== Daphnia magna APZ42_030836 (40S ribosomal protein S11) ==

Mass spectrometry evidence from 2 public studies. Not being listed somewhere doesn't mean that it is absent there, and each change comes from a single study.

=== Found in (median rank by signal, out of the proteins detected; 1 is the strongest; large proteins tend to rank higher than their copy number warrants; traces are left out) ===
  gut — rank 110 of 5000 (1 study)
  whole body — rank 180 of 4400 (1 study)
  whole organism — rank 160 of 2300 (1 study)